## CHLRE_17g715500v5 – Thioredoxin domain-containing protein, Chlamydomonas reinhardtii

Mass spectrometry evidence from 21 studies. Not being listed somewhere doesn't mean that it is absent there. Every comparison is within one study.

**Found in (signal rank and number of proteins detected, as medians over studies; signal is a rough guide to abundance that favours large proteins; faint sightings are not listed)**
cultured cells  #650 of 2600 (19 studies, middle half 490 to 860)

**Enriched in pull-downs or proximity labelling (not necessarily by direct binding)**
anti-HA pull-downs from Chlamydomonas reinhardtii cells | HA-tagged uL5 pull-down (chloramphenicol) vs untagged control pull-down | quantified only in uL5 chloramphenicol (n=3)
anti-HA pull-downs from Chlamydomonas reinhardtii cells | HA-tagged uS3 pull-down (chloramphenicol) vs wild-type untagged control pull-down | quantified only in uS3 chloramphenicol (n=3)
anti-HA pull-downs of plastid ribosomes (uL5c-HA) from Chlamydomonas reinhardtii CC-1690 cells vs anti-HA pull-downs from Chlamydomonas reinhardtii CC-1690 cells without HA-tagged protein | uL5c-HA pull-down vs untagged control, both at 25 °C | quantified only in L5-HA 25C (n=3)